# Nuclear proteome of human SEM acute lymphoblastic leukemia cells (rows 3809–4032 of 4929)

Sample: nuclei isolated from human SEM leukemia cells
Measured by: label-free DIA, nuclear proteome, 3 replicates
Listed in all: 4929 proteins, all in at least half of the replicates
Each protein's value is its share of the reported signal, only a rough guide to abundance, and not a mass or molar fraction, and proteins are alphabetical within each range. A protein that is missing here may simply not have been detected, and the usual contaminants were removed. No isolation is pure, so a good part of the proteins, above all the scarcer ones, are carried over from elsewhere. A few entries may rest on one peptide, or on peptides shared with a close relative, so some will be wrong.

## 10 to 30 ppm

| gene | protein | usual location |
| --- | --- | --- |
| AAMP | Angio-associated migratory cell protein | cell membrane and cytoplasm |
| ABCC1 | Multidrug resistance-associated protein 1 | cell membrane and basolateral cell membrane |
| ABCF3 | ATP-binding cassette sub-family F member 3 |  |
| AFF1 | AF4/FMR2 family member 1 | nucleus |
| ALG1 | Chitobiosyldiphosphodolichol beta-mannosyltransferase | endoplasmic reticulum |
| AP4M1 | AP-4 complex subunit mu-1 | Golgi and early endosome |
| AP5B1 | AP-5 complex subunit beta-1 |  |
| APOBEC3F | DNA dC->dU-editing enzyme APOBEC-3F | cytoplasm and p-body |
| ARID5B | AT-rich interactive domain-containing protein 5B | nucleus |
| ATP11C | Phospholipid-transporting ATPase IG | cell membrane and endoplasmic reticulum |
| ATP6V0C | V-type proton ATPase 16 kDa proteolipid subunit c | cytoplasmic vesicle and clathrin-coated vesicle membrane |
| ATXN7L2 | Ataxin-7-like protein 2 |  |
| AUTS2 | Autism susceptibility gene 2 protein | nucleus and cytoplasm |
| BAG4 | BAG family molecular chaperone regulator 4 | cytoplasm |
| BCS1L | Mitochondrial chaperone BCS1 | mitochondrion |
| BET1 | BET1 homolog | endoplasmic reticulum and Golgi |
| BID | BH3-interacting domain death agonist | cytoplasm and mitochondrion |
| BLOC1S4 | Biogenesis of lysosome-related organelles complex 1 subunit 4 | cytoplasm |
| BRPF1 | Peregrin | nucleus and chromosome |
| C8orf82 | UPF0598 protein C8orf82 |  |
| CAT | Catalase | peroxisome |
| CENPQ | Centromere protein Q | nucleus and chromosome |
| CIC | Protein capicua homolog | nucleus |
| COCH | Cochlin | secreted and extracellular space |
| CREBZF | CREB/ATF bZIP transcription factor | nucleus |
| CSNK1G3 | Casein kinase I isoform gamma-3 | cytoplasm |
| CTDSP1 | Carboxy-terminal domain RNA polymerase II polypeptide A small phosphatase 1 | nucleus |
| DDX51 | ATP-dependent RNA helicase DDX51 | nucleus and nucleolus |
| DEGS1 | Sphingolipid delta(4)-desaturase DES1 | mitochondrion and endoplasmic reticulum |
| DIO1 | Type I iodothyronine deiodinase | cell membrane and endoplasmic reticulum |
| DNM3 | Dynamin-3 | cytoplasm and cytoskeleton |
| ECHS1 | Enoyl-CoA hydratase, mitochondrial | mitochondrion |
| ELP1 | Elongator complex protein 1 | cytoplasm and nucleus |
| ERMP1 | Endoplasmic reticulum metallopeptidase 1 | endoplasmic reticulum |
| ESRRA | Steroid hormone receptor ERR1 | nucleus and cytoplasm |
| ETS1 | Protein C-ets-1 | nucleus and cytoplasm |
| FAM3A | Protein FAM3A | secreted |
| FDXR | NADPH:adrenodoxin oxidoreductase, mitochondrial | mitochondrion |
| FES | Tyrosine-protein kinase Fes/Fps | cytoplasm and cytosol |
| FNBP1L | Formin-binding protein 1-like | cytoplasm and cytoskeleton |
| FRA10AC1 | Protein FRA10AC1 | nucleus |
| FUNDC1 | FUN14 domain-containing protein 1 | mitochondrion |
| G6PD | Glucose-6-phosphate 1-dehydrogenase | cytoplasm and cytosol |
| GCC2 | GRIP and coiled-coil domain-containing protein 2 | cytoplasm and Golgi |
| GFM1 | Elongation factor G, mitochondrial | mitochondrion |
| GOLPH3 | Golgi phosphoprotein 3 | Golgi and mitochondrion |
| GRN | Progranulin | secreted and lysosome |
| GSPT1 | Eukaryotic peptide chain release factor GTP-binding subunit ERF3A |  |
| HAUS2 | HAUS augmin-like complex subunit 2 | cytoplasm and cytoskeleton |
| HIVEP3 | Transcription factor HIVEP3 | cytoplasm and nucleus |
| IGF2BP1 | Insulin-like growth factor 2 mRNA-binding protein 1 | nucleus and cytoplasm |
| ITGB1 | Integrin beta-1 | cell membrane and cell projection |
| JMJD6 | Bifunctional arginine demethylase and lysyl-hydroxylase JMJD6 | nucleus and nucleoplasm |
| JPT1 | Jupiter microtubule associated homolog 1 | nucleus and cytoplasm |
| JRKL | Jerky protein homolog-like | nucleus |
| JUN | Transcription factor Jun | nucleus |
| KLHL6 | Kelch-like protein 6 |  |
| KRI1 | Protein KRI1 homolog |  |
| LIN7C | Protein lin-7 homolog C | cell membrane and basolateral cell membrane |
| LPCAT3 | Lysophospholipid acyltransferase 5 | endoplasmic reticulum |
| MAFF | Transcription factor MafF | nucleus |
| MAN2A2 | Alpha-mannosidase 2x | Golgi |
| MBP | Myelin basic protein | myelin membrane and nucleus |
| MDH1 | Malate dehydrogenase, cytoplasmic | cytoplasm and cytosol |
| MED9 | Mediator of RNA polymerase II transcription subunit 9 | nucleus |
| METTL17 | Ribosome assembly protein METTL17, mitochondrial | mitochondrion |
| MLF2 | Myeloid leukemia factor 2 | cytoplasm and nucleus |
| MLH3 | DNA mismatch repair protein Mlh3 | nucleus |
| MPC1 | Mitochondrial pyruvate carrier 1 | mitochondrion |
| MRPL30 | Large ribosomal subunit protein uL30m | mitochondrion |
| MTAP | S-methyl-5'-thioadenosine phosphorylase | cytoplasm and nucleus |
| MTBP | Mdm2-binding protein |  |
| MTMR12 | Myotubularin-related protein 12 | cytoplasm and sarcoplasmic reticulum |
| MYO10 | Unconventional myosin-X | cytoplasm and cytosol |
| NCOA3 | Nuclear receptor coactivator 3 | cytoplasm and nucleus |
| NEK7 | Serine/threonine-protein kinase Nek7 | nucleus and cytoplasm |
| NFX1 | Transcriptional repressor NF-X1 | nucleus |
| NOC2L | Nucleolar complex protein 2 homolog | nucleus and nucleoplasm |
| NOL4L | Nucleolar protein 4-like |  |
| NUCB2 | Nucleobindin-2 | Golgi and membrane |
| PAK2 | Serine/threonine-protein kinase PAK 2 | cytoplasm and nucleus |
| PALS2 | Protein PALS2 | membrane |
| PARD3 | Partitioning defective 3 homolog | cytoplasm and endomembrane system |
| PAX6 | Paired box protein Pax-6 | nucleus |
| PCYOX1 | Prenylcysteine oxidase 1 | lysosome |
| PIK3CA | Phosphatidylinositol 4,5-bisphosphate 3-kinase catalytic subunit alpha isoform |  |
| PIKFYVE | 1-phosphatidylinositol 3-phosphate 5-kinase | endosome membrane and early endosome membrane |
| POLR3C | DNA-directed RNA polymerase III subunit RPC3 | nucleus |
| PRDM15 | PR domain zinc finger protein 15 | nucleus |
| PROM1 | Prominin-1 | apical cell membrane and cell projection |
| PROSER1 | Proline and serine-rich protein 1 |  |
| PRPS1 | Ribose-phosphate pyrophosphokinase 1 |  |
| PSMB6 | Proteasome subunit beta type-6 | cytoplasm and nucleus |
| PTPRC | Receptor-type tyrosine-protein phosphatase C | cell membrane and membrane raft |
| RAB9A | Ras-related protein Rab-9A | cell membrane and endoplasmic reticulum |
| RAD17 | Cell cycle checkpoint protein RAD17 | nucleus and chromosome |
| RASA3 | Ras GTPase-activating protein 3 | cell membrane |
| RBL2 | Retinoblastoma-like protein 2 | nucleus |
| RBM38 | RNA-binding protein 38 | cytoplasm and cytosol |
| RCOR2 | REST corepressor 2 | nucleus |
| RIC1 | Guanine nucleotide exchange factor subunit RIC1 | cytoplasm and cytosol |
| RPS6KA1 | Ribosomal protein S6 kinase alpha-1 | nucleus and cytoplasm |
| SAPCD2 | Suppressor APC domain-containing protein 2 | cytoplasm and nucleus |
| SARS1 | Serine--tRNA ligase, cytoplasmic | cytoplasm and nucleus |
| SCFD2 | Sec1 family domain-containing protein 2 |  |
| SFMBT1 | Scm-like with four MBT domains protein 1 | nucleus |
| SKA1 | SKA complex subunit 1 | cytoplasm and cytoskeleton |
| SLC25A15 | Mitochondrial ornithine transporter 1 | mitochondrion |
| SLC27A4 | Long-chain fatty acid transport protein 4 | endoplasmic reticulum |
| SLC43A1 | Large neutral amino acids transporter small subunit 3 | cell membrane and apical cell membrane |
| SMG7 | Nonsense-mediated mRNA decay factor SMG7 | cytoplasm and nucleus |
| SMIM8 | Small integral membrane protein 8 | membrane |
| SNX17 | Sorting nexin-17 | cytoplasm and early endosome |
| SNX3 | Sorting nexin-3 | early endosome and cytoplasmic vesicle |
| SOX12 | Transcription factor SOX-12 | nucleus |
| SPECC1 | Cytospin-B | nucleus and membrane |
| SREK1IP1 | Protein SREK1IP1 |  |
| SRGAP2 | SLIT-ROBO Rho GTPase-activating protein 2 | cell membrane and cell projection |
| SS18 | Protein SSXT | nucleus |
| STK3 | Serine/threonine-protein kinase 3 | cytoplasm and nucleus |
| SUMF2 | Inactive C-alpha-formylglycine-generating enzyme 2 | endoplasmic reticulum |
| TGS1 | Trimethylguanosine synthase | cytoplasm and nucleus |
| TICRR | Treslin | nucleus |
| TMEM186 | Transmembrane protein 186 | mitochondrion |
| TMEM208 | Transmembrane protein 208 | endoplasmic reticulum |
| TNRC18 | Trinucleotide repeat-containing gene 18 protein |  |
| TOLLIP | Toll-interacting protein | cytoplasm and endosome |
| TTC14 | Tetratricopeptide repeat protein 14 |  |
| TTC5 | Tetratricopeptide repeat protein 5 | nucleus and cytoplasm |
| TTI2 | TELO2-interacting protein 2 |  |
| TWNK | Twinkle mtDNA helicase | mitochondrion |
| UGP2 | UTP--glucose-1-phosphate uridylyltransferase | cytoplasm |
| UNK | RING finger protein unkempt homolog | cytoplasm |
| UQCC1 | Ubiquinol-cytochrome c reductase complex assembly factor 1 | mitochondrion and cytoplasmic vesicle |
| UQCC2 | Ubiquinol-cytochrome c reductase complex assembly factor 2 | mitochondrion |
| UTP3 | Something about silencing protein 10 | nucleus and nucleolus |
| VAMP3 | Vesicle-associated membrane protein 3 | early endosome membrane and recycling endosome membrane |
| VAMP7 | Vesicle-associated membrane protein 7 | cytoplasmic vesicle and secretory vesicle membrane |
| VKORC1L1 | Vitamin K epoxide reductase complex subunit 1-like protein 1 | endoplasmic reticulum |
| VPS8 | Vacuolar protein sorting-associated protein 8 homolog | early endosome |
| WDR7 | WD repeat-containing protein 7 |  |
| ZBTB21 | Zinc finger and BTB domain-containing protein 21 | nucleus |
| ZFTA | Zinc finger translocation-associated protein |  |
| ZHX3 | Zinc fingers and homeoboxes protein 3 | nucleus |
| ZNF557 | Zinc finger protein 557 | nucleus |

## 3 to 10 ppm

| gene name | protein | usual location |
| --- | --- | --- |
| ABCB8 | Mitochondrial potassium channel ATP-binding subunit | mitochondrion |
| AEBP1 | Adipocyte enhancer-binding protein 1 | secreted and cytoplasm |
| AHCY | Adenosylhomocysteinase | cytoplasm and melanosome |
| ARHGAP30 | Rho GTPase-activating protein 30 | cytoplasmic vesicle |
| ARHGAP35 | Rho GTPase-activating protein 35 | cytoplasm and cytoskeleton |
| ARV1 | Protein ARV1 | endoplasmic reticulum |
| ATL3 | Atlastin-3 | endoplasmic reticulum |
| ATP1A4 | Sodium/potassium-transporting ATPase subunit alpha-4 | cell membrane |
| ATP2A3 | Sarcoplasmic/endoplasmic reticulum calcium ATPase 3 | nucleus and endoplasmic reticulum |
| ATP8A1 | Phospholipid-transporting ATPase IA | cytoplasmic vesicle and secretory vesicle |
| C11orf98 | Uncharacterized protein C11orf98 |  |
| C2CD6 | Cation channel sperm-associated targeting subunit tau | cell projection and cilium |
| CAMK2G | Calcium/calmodulin-dependent protein kinase type II subunit gamma | sarcoplasmic reticulum membrane |
| CCDC43 | Coiled-coil domain-containing protein 43 |  |
| CCDC90B | Coiled-coil domain-containing protein 90B, mitochondrial | mitochondrion |
| CD47 | Leukocyte surface antigen CD47 | cell membrane |
| CHEK2 | Serine/threonine-protein kinase Chk2 | nucleus and pml body |
| CNNM3 | Metal transporter CNNM3 | cell membrane |
| COMMD8 | COMM domain-containing protein 8 | cytoplasm and nucleus |
| DCTN6 | Dynactin subunit 6 | cytoplasm and cytoskeleton |
| DENND4B | DENN domain-containing protein 4B | Golgi |
| DHTKD1 | 2-oxoadipate dehydrogenase complex component E1 | mitochondrion |
| DNAAF5 | Dynein axonemal assembly factor 5 | cytoplasm and dynein axonemal particle |
| EBNA1BP2 | Probable rRNA-processing protein EBP2 | nucleus and nucleolus |
| ELP3 | Elongator complex protein 3 | cytoplasm and nucleus |
| ERAP1 | Endoplasmic reticulum aminopeptidase 1 | endoplasmic reticulum |
| EXTL2 | Exostosin-like 2 | endoplasmic reticulum and secreted |
| FABP5 | Fatty acid-binding protein 5 | cytoplasm and nucleus |
| FDPS | Farnesyl pyrophosphate synthase | cytoplasm |
| FIZ1 | Flt3-interacting zinc finger protein 1 | cytoplasm and nucleus |
| GNA11 | Guanine nucleotide-binding protein subunit alpha-11 | cell membrane and cytoplasm |
| GNAI1 | Guanine nucleotide-binding protein G(i) subunit alpha-1 | nucleus and cytoplasm |
| GOLT1B | Vesicle transport protein GOT1B | Golgi |
| GPANK1 | G patch domain and ankyrin repeat-containing protein 1 |  |
| GPBP1 | Vasculin | nucleus and cytoplasm |
| GSTO1 | Glutathione S-transferase omega-1 | cytoplasm and cytosol |
| H2AC21 | Histone H2A type 2-B | nucleus and chromosome |
| JRK | Jerky protein homolog | nucleus |
| KHNYN | Protein KHNYN |  |
| LRPAP1 | Alpha-2-macroglobulin receptor-associated protein | rough endoplasmic reticulum lumen and endoplasmic reticulum |
| LTV1 | Protein LTV1 homolog | cytoplasm |
| LYPLA1 | Acyl-protein thioesterase 1 | cytoplasm and cell membrane |
| MAEA | E3 ubiquitin-protein transferase MAEA | cytoplasm and nucleus |
| MAP3K1 | Mitogen-activated protein kinase kinase kinase 1 |  |
| MRPL33 | Large ribosomal subunit protein bL33m | mitochondrion |
| MTHFSD | Methenyltetrahydrofolate synthase domain-containing protein |  |
| MTMR6 | Phosphatidylinositol-3,5-bisphosphate 3-phosphatase MTMR6 | cytoplasm and endoplasmic reticulum |
| NF1 | Neurofibromin | nucleus and nucleolus |
| PBXIP1 | Pre-B-cell leukemia transcription factor-interacting protein 1 | cytoplasm and cytoskeleton |
| PLEKHO1 | Pleckstrin homology domain-containing family O member 1 | cell membrane and nucleus |
| PMPCA | Mitochondrial-processing peptidase subunit alpha | mitochondrion |
| PPT1 | Palmitoyl-protein thioesterase 1 | lysosome and secreted |
| QSOX2 | Sulfhydryl oxidase 2 | membrane and secreted |
| R3HDM1 | R3H domain-containing protein 1 |  |
| RCSD1 | CapZ-interacting protein |  |
| RPL18A | Large ribosomal subunit protein eL20 | cytoplasm |
| RRAS | Ras-related protein R-Ras | cell membrane |
| SLC7A5 | Large neutral amino acids transporter small subunit 1 | apical cell membrane and cell membrane |
| SOS1 | Son of sevenless homolog 1 |  |
| SP100 | Nuclear autoantigen Sp-100 | nucleus and pml body |
| SREBF2 | Sterol regulatory element-binding protein 2 | endoplasmic reticulum and Golgi |
| SRPK2 | SRSF protein kinase 2 | cytoplasm and nucleus |
| STX18 | Syntaxin-18 | endoplasmic reticulum and Golgi |
| TADA1 | Transcriptional adapter 1 | nucleus |
| TCIRG1 | V-type proton ATPase 116 kDa subunit a 3 | membrane |
| TGFBR3 | Transforming growth factor beta receptor type 3 | cell membrane and secreted |
| TMEM106C | Transmembrane protein 106C | endoplasmic reticulum and membrane |
| TMEM209 | Transmembrane protein 209 | membrane and nucleus |
| TRAFD1 | TRAF-type zinc finger domain-containing protein 1 |  |
| TSEN34 | tRNA-splicing endonuclease subunit Sen34 | nucleus and nucleolus |
| UBIAD1 | UbiA prenyltransferase domain-containing protein 1 | endoplasmic reticulum and Golgi |
| UBN2 | Ubinuclein-2 |  |
| UBXN1 | UBX domain-containing protein 1 | cytoplasm |
| VKORC1 | Vitamin K epoxide reductase complex subunit 1 | endoplasmic reticulum |
| ZNF335 | Zinc finger protein 335 | nucleus |
| ZNF740 | Zinc finger protein 740 | nucleus |
| ZNF770 | Zinc finger protein 770 | nucleus |
| ZNHIT6 | Box C/D snoRNA protein 1 |  |
| ZSCAN29 | Zinc finger and SCAN domain-containing protein 29 | nucleus |